# Cbr1 (Carbonyl reductase [NADPH] 1) in Mus musculus (entries 1 to 265 of 531)

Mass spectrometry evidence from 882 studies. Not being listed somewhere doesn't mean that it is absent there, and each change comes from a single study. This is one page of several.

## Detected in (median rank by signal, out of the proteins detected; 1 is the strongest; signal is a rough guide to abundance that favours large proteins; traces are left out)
kidney (Mus musculus with Mouse kidney parvovirus) — no. 68 of 2100 (1 study)
distal colon — no. 140 of 6000 (1 study)
cecum — no. 120 of 4200 (1 study)
stomach — no. 170 of 7700 (3 studies, 61 to 280)
colonic mucus — no. 78 of 1500 (1 study)
proximal colon — no. 160 of 5900 (1 study)
reprogrammed hepatocytes — no. 180 of 3800 (1 study)
intestine — no. 220 of 6000 (4 studies, 170 to 850)
intestinal epithelial cells — no. 280 of 7300 (1 study)
spleen T cells — no. 210 of 3300 (1 study)
colon — no. 220 of 3400 (11 studies, middle half 180 to 450)
midbrain — no. 270 of 5100 (1 study)
embryonic cerebral cortex — no. 300 of 6200 (2 studies, 260 to 340)
visceral adipose tissue — no. 320 of 6300 (2 studies)
colon absorptive progenitor cells — no. 160 of 1600 (1 study)
colon crypt stem cells — no. 170 of 1600 (1 study)
pancreatic cancer organoids — no. 300 of 5100 (1 study)
large intestine — no. 360 of 7300 (1 study)
type II pneumocytes — no. 170 of 1600 (1 study)
colon enterocytes — no. 170 of 1500 (1 study)
alveolar type 2 cells — no. 270 of 3700 (1 study)
subcutaneous adipose tissue — no. 350 of 6200 (2 studies, 260 to 450)
sublingual gland — no. 290 of 3900 (1 study)
kidney — no. 330 of 4800 (28 studies, middle half 100 to 660)
thymus — no. 420 of 7800 (3 studies, 340 to 660)
colon epithelial cells — no. 370 of 5800 (4 studies, 260 to 480)
intestinal organoids — no. 330 of 4600 (3 studies, 170 to 330)
liver — no. 330 of 4300 (99 studies, middle half 250 to 470)
colon (Mus musculus with Citrobacter rodentium) — no. 350 of 4700 (1 study)
striatum — no. 350 of 4700 (11 studies, middle half 280 to 570)
forebrain — no. 350 of 4700 (2 studies, 200 to 510)
kidney glomerulus — no. 490 of 8800 (1 study)
gastric epithelial cells — no. 360 of 4400 (1 study)
primary hepatocytes — no. 380 of 4900 (2 studies, 340 to 420)
cortical thymic epithelial cells — no. 290 of 2900 (1 study)
cortical cultures — no. 350 of 4200 (1 study)
gonadal adipose tissue — no. 440 of 6400 (1 study)
somatosensory cortex — no. 86 of 250 (1 study)
hypothalamus — no. 340 of 3900 (9 studies, middle half 310 to 420)
cultured microglia — no. 460 of 7000 (1 study)
brainstem — no. 390 of 5000 (2 studies, 320 to 460)
ventral tegmental area — no. 320 of 3200 (1 study)
thalamus — no. 400 of 5200 (2 studies, 350 to 460)
glomeruli — no. 560 of 9700 (1 study)
cortical cultures (Mus musculus with Human alphaherpesvirus 1) — no. 360 of 4100 (1 study)
spinal cord — no. 320 of 3300 (6 studies, 300 to 520)
embryo head — no. 490 of 7400 (1 study)
prostate — no. 320 of 3100 (2 studies, 300 to 340)
adipose tissue — no. 460 of 6500 (1 study)
splenic CD4+ T cells — no. 240 of 1700 (1 study)
pancreas — no. 420 of 4800 (4 studies, 280 to 530)
preCFU-E bone marrow progenitors — no. 400 of 4400 (1 study)
olfactory bulb — no. 360 of 3600 (3 studies, 260 to 600)
sperm — no. 390 of 4200 (3 studies, 320 to 680)
pancreatic epithelial cells — no. 450 of 5400 (1 study)
brain — no. 400 of 4400 (46 studies, middle half 330 to 500)
primary neurons — no. 430 of 5000 (2 studies, 390 to 480)
subcutaneous white adipose tissue — no. 480 of 6100 (3 studies, 410 to 510)
forebrain excitatory neurons — no. 420 of 4700 (1 study)
bronchoalveolar lavage fluid — no. 160 of 690 (4 studies, 89 to 500)
preMegE bone marrow progenitors — no. 410 of 4200 (1 study)
frontal cortex — no. 410 of 4200 (3 studies, 370 to 640)
rectus femoris muscle — no. 330 of 2700 (1 study)
late 2-cell embryo — no. 460 of 5200 (2 studies, 410 to 510)
cerebral cortex — no. 420 of 4400 (16 studies, middle half 350 to 500)
splenic red pulp macrophages — no. 520 of 6400 (1 study)
kidney tubules — no. 500 of 6100 (2 studies, 370 to 640)
right atrium — no. 480 of 5500 (2 studies, 410 to 550)
jejunum — no. 440 of 4500 (4 studies, 170 to 1700)
hippocampus — no. 410 of 4100 (48 studies, middle half 330 to 530)
left atrium — no. 470 of 5300 (2 studies, 430 to 520)
epididymal white adipose tissue — no. 450 of 4800 (5 studies, 280 to 760)
colon tuft cells — no. 190 of 830 (1 study)
motor cortex — no. 300 of 2100 (1 study)
brown adipose tissue — no. 410 of 3800 (12 studies, middle half 370 to 500)
glomerulus — no. 440 of 4200 (5 studies, 160 to 680)
neural retina — no. 530 of 6200 (2 studies, 440 to 630)
thoracic aorta — no. 610 of 7900 (1 study)
hippocampal graft (Homo sapiens with Mus musculus) — no. 600 of 7600 (1 study)
sciatic nerve — no. 520 of 5500 (6 studies, 420 to 1200)
submandibular gland — no. 440 of 3900 (1 study)
retina — no. 390 of 3000 (16 studies, middle half 310 to 540)
cochlea — no. 260 of 1300 (1 study)
late 1-cell embryo — no. 520 of 5200 (2 studies, 480 to 550)
MII oocytes — no. 520 of 5200 (3 studies, 460 to 690)
podocytes — no. 540 of 5500 (2 studies)
pancreatic islets — no. 560 of 5700 (6 studies, 360 to 660)
hepatocytes — no. 530 of 5300 (4 studies, 300 to 840)
abscess interface (Mus musculus with Staphylococcus aureus) — no. 350 of 2200 (1 study)
medial forebrain bundle — no. 290 of 1500 (1 study)
colon epithelium (Mus musculus with Citrobacter rodentium) — no. 600 of 6300 (1 study)
microglia — no. 580 of 6000 (9 studies, middle half 460 to 860)
cerebellum — no. 450 of 3500 (12 studies, middle half 290 to 670)
mast cells — no. 610 of 6600 (1 study)
prefrontal cortex — no. 570 of 5600 (4 studies, 360 to 840)
ventral mesencephalon — no. 290 of 1500 (1 study)
lung — no. 540 of 5000 (21 studies, middle half 380 to 770)
urine — no. 280 of 1300 (2 studies, 99 to 450)
peripheral nerve — no. 420 of 2900 (1 study)
medial prefrontal cortex — no. 380 of 2400 (1 study)
mesangial cells — no. 460 of 3500 (1 study)
calvarial osteoblasts — no. 540 of 4800 (1 study)
kidney abscess (Mus musculus with Staphylococcus aureus) — no. 350 of 2100 (1 study)
kidney cortex — no. 320 of 1700 (2 studies, 140 to 500)
muscle-tendon junction — no. 450 of 3400 (1 study)
cortex — no. 450 of 3400 (4 studies, 210 to 700)
cultured hippocampal neurons — no. 520 of 4400 (1 study)
left ventricle — no. 540 of 4700 (6 studies, 450 to 990)
corpus callosum — no. 570 of 5100 (2 studies, 460 to 680)
naive CD8+ T cells — no. 550 of 4700 (2 studies, 440 to 660)
caudate putamen — no. 310 of 1500 (1 study)
cortico-hippocampal neurons — no. 500 of 3800 (1 study)
glomerular endothelial cells — no. 510 of 4000 (1 study)
ovary — no. 680 of 6900 (2 studies, 580 to 770)
pluripotent stem cells — no. 690 of 7000 (1 study)
neocortex — no. 600 of 5100 (1 study)
colon secretory progenitor cells — no. 280 of 1100 (1 study)
lens fiber cells — no. 400 of 2300 (1 study)
suprachiasmatic nucleus — no. 330 of 1500 (1 study)
cardiac outflow tract — no. 670 of 6200 (1 study)
hippocampal neurons — no. 730 of 7300 (2 studies, 460 to 1000)
spermatogonia — no. 660 of 5900 (2 studies, 610 to 710)
lung tumor — no. 620 of 5000 (2 studies, 560 to 680)
embryo — no. 650 of 5400 (2 studies, 560 to 740)
cortical neurons — no. 620 of 4900 (9 studies, middle half 580 to 750)
LM3 cells — no. 680 of 5800 (1 study)
cornea — no. 300 of 1100 (1 study)
astrocytes — no. 740 of 6800 (2 studies, 700 to 790)
Purkinje cells — no. 460 of 2600 (1 study)
naive CD4+ T cells — no. 540 of 3500 (4 studies, 280 to 1200)
somites — no. 810 of 7500 (1 study)
skin fibroblasts — no. 690 of 5400 (1 study)
small intestine — no. 730 of 6000 (2 studies, 340 to 1100)
heart left ventricle — no. 510 of 2900 (7 studies, 260 to 1200)
dentate gyrus granule cell layer — no. 580 of 3700 (1 study)
heart infarct border zone — no. 510 of 2900 (1 study)
GT1-7 cells — no. 580 of 3700 (1 study)
inhibitory forebrain neurons — no. 590 of 3800 (1 study)
neural progenitor cells — no. 660 of 4600 (2 studies, 360 to 960)
Paneth cells (Mus musculus with Salmonella enterica) — no. 650 of 4600 (1 study)
nucleus accumbens — no. 400 of 1700 (4 studies, 250 to 650)
lung fibroblasts — no. 820 of 7100 (1 study)
right ventricle — no. 670 of 4800 (4 studies, 480 to 990)
tibialis anterior muscle — no. 430 of 1900 (4 studies, 420 to 700)
cone photoreceptors — no. 330 of 1100 (1 study)
ileum — no. 620 of 3800 (2 studies, 580 to 650)
dorsal root ganglion — no. 880 of 7900 (3 studies, 810 to 1600)
renal proximal tubule cells — no. 450 of 2000 (1 study)
Paneth cells — no. 680 of 4600 (1 study)
anterior presomitic mesoderm — no. 870 of 7500 (1 study)
feces (microbial community with Mus musculus) — no. 180 of 310 (1 study)
morula — no. 500 of 2400 (4 studies, 400 to 860)
soleus muscle — no. 600 of 3500 (8 studies, middle half 480 to 690)
back skin — no. 620 of 3600 (1 study)
spinal cord neural stem cells — no. 760 of 5400 (1 study)
4-cell embryo — no. 430 of 1700 (4 studies, 360 to 780)
femur — no. 630 of 3700 (2 studies, 420 to 850)
gonadal white adipocytes — no. 910 of 7600 (1 study)
8-cell embryo — no. 450 of 1900 (4 studies, 350 to 830)
blastocyst — no. 680 of 4200 (5 studies, 500 to 1200)
forepaw — no. 620 of 3500 (1 study)
paw skin — no. 880 of 6900 (2 studies, 790 to 980)
dorsal root ganglion macrophages — no. 460 of 1900 (1 study)
round spermatids — no. 840 of 6100 (2 studies, 720 to 960)
CD4+ T cells — no. 840 of 6100 (9 studies, middle half 310 to 1000)
forearm bone — no. 860 of 6400 (1 study)
peritoneal mast cells — no. 740 of 4700 (1 study)
posterior presomitic mesoderm — no. 930 of 7400 (1 study)
muscle — no. 500 of 2200 (2 studies)
gastrocnemius muscle — no. 570 of 2700 (7 studies, 330 to 880)
peritoneal macrophages — no. 900 of 6800 (1 study)
heart — no. 640 of 3400 (35 studies, middle half 500 to 800)
preosteoclasts — no. 820 of 5600 (1 study)
C2C12 cells — no. 860 of 6100 (2 studies, 800 to 910)
aorta — no. 660 of 3600 (5 studies, 510 to 1000)
gonadal white adipose tissue — no. 360 of 1000 (1 study)
brain endothelial cells — no. 680 of 3700 (6 studies, 360 to 980)
lens — no. 620 of 3100 (2 studies, 520 to 720)
MIN6 cells — no. 840 of 5600 (2 studies, 730 to 950)
pelvis — no. 880 of 6100 (1 study)
tear fluid — no. 410 of 1300 (2 studies, 350 to 460)
extensor digitorum longus muscle — no. 660 of 3400 (2 studies, 630 to 690)
skeletal muscle — no. 660 of 3300 (13 studies, middle half 580 to 790)
liver endothelial cells — no. 750 of 4100 (1 study)
head — no. 900 of 5800 (1 study)
BV-2 cells — no. 920 of 6000 (5 studies, 560 to 3100)
tail tendon — no. 580 of 2300 (1 study)
diaphragm — no. 930 of 6100 (1 study)
blood plasma (Mus musculus with Candida albicans) — no. 260 of 450 (1 study)
neural stem cells — no. 720 of 3600 (4 studies, 360 to 1000)
spleen — no. 980 of 6600 (11 studies, middle half 520 to 1100)
hippocampal CA pyramidal cell layer — no. 750 of 3800 (1 study)
RAW264.7 cells (Mus musculus with Streptococcus suis) — no. 650 of 2800 (1 study)
activated CD4+ T cells — no. 830 of 4600 (2 studies, 810 to 850)
trachea — no. 440 of 1300 (1 study)
cortical neurons (Mus musculus with West Nile virus) — no. 850 of 4800 (1 study)
liver sinusoidal endothelial cells — no. 1000 of 6500 (1 study)
mIMCD-3 cells — no. 880 of 5100 (2 studies, 600 to 1200)
hippocampal slice culture — no. 520 of 1800 (1 study)
tendon — no. 750 of 3600 (1 study)
immortalized macrophages — no. 730 of 3400 (2 studies, 670 to 800)
gastruloids — no. 920 of 5000 (1 study)
bone marrow-derived macrophages — no. 970 of 5600 (10 studies, middle half 750 to 1100)
oocytes and preimplantation embryos — no. 670 of 2600 (1 study)
neuroblastoma tumor — no. 1200 of 8200 (2 studies, 1100 to 1300)
hepatocellular carcinoma tumor — no. 430 of 1100 (1 study)
retinal progenitor cells — no. 900 of 4700 (1 study)
triceps brachii muscle — no. 600 of 2000 (1 study)
small cell lung cancer cells — no. 1000 of 5700 (1 study)
N9 microglia — no. 1100 of 6300 (1 study)
tenocytes — no. 1100 of 6200 (1 study)
T cells — no. 970 of 5100 (4 studies, 370 to 1600)
alveolar macrophages — no. 860 of 4000 (1 study)
metaphase II oocytes — no. 550 of 1600 (1 study)
aortic arch — no. 600 of 1900 (2 studies, 470 to 740)
quadriceps muscle — no. 770 of 3100 (3 studies, 320 to 860)
dentate gyrus — no. 860 of 3800 (2 studies, 430 to 1300)
lacrimal gland — no. 540 of 1500 (1 study)
2-cell embryo — no. 610 of 1800 (2 studies, 490 to 730)
mixed forebrain culture — no. 820 of 3300 (1 study)
testis — no. 1100 of 5500 (8 studies, middle half 920 to 1100)
embryonic stem cells — no. 1000 of 5000 (25 studies, middle half 770 to 1200)
marginal zone B cells — no. 1000 of 4900 (1 study)
splenic marginal zone B cells — no. 1000 of 4900 (1 study)
small intestine epithelium — no. 960 of 4200 (2 studies, 670 to 1300)
pericytes — no. 1000 of 5000 (1 study)
spleen B cells — no. 1100 of 5900 (2 studies, 1000 to 1300)
AML12 cells — no. 1200 of 5800 (2 studies, 990 to 1300)
CGR8 cells — no. 1200 of 6000 (1 study)
activated B cells — no. 1300 of 7800 (2 studies, 1100 to 1600)
oocytes — no. 700 of 2000 (7 studies, 520 to 880)
bone marrow — no. 1000 of 4400 (4 studies, 910 to 1200)
spermatocytes — no. 1300 of 7000 (1 study)
NSC-34 cells — no. 1200 of 6300 (1 study)
1-cell embryo — no. 700 of 2000 (2 studies, 570 to 830)
mammary tumor cells — no. 820 of 2800 (2 studies, 480 to 1200)
cardiomyocytes — no. 670 of 1800 (3 studies, 620 to 770)
reticulocytes — no. 710 of 2000 (1 study)
RAW264.7 cells — no. 1100 of 5100 (4 studies, 1000 to 1500)
cortical astrocytes — no. 1300 of 6500 (1 study)
middle cerebral artery — no. 520 of 1100 (1 study)
blood progenitor cells — no. 1500 of 8300 (1 study)
calvaria — no. 1100 of 4600 (1 study)
bEnd.3 cells — no. 1200 of 5300 (2 studies)
spinal cord stem cell cultures — no. 1200 of 4900 (1 study)
ear dermis — no. 730 of 2000 (1 study)
cancer-associated fibroblasts — no. 1200 of 5500 (1 study)
skin — no. 860 of 2600 (4 studies, 450 to 1600)
3T3-L1 adipocytes — no. 920 of 3000 (1 study)
LSK hematopoietic stem and progenitor cells — no. 660 of 1500 (1 study)
circle of Willis — no. 1100 of 4000 (1 study)
germinal vesicle oocytes — no. 1000 of 3800 (2 studies, 560 to 1500)
NIH-3T3 cells — no. 1200 of 4600 (6 studies, 250 to 2500)
blood plasma — no. 660 of 1400 (3 studies, 490 to 700)
Y1 cells — no. 1000 of 3400 (1 study)
intestinal crypts — no. 1100 of 3800 (2 studies, 150 to 2000)
full-grown oocytes — no. 820 of 2200 (1 study)
MEF cells — no. 1300 of 5100 (1 study)
lymph node T cells — no. 1500 of 7000 (1 study)
hematopoietic stem cells — no. 700 of 1500 (3 studies, 500 to 900)
MH22a cells — no. 1400 of 6300 (1 study)
rod photoreceptors — no. 590 of 1100 (1 study)
peritoneal exudate cells — no. 1300 of 4700 (1 study)
BMA3.1A7 cells — no. 1400 of 5500 (1 study)
CD8+ T cells — no. 1500 of 6500 (15 studies, middle half 930 to 2100)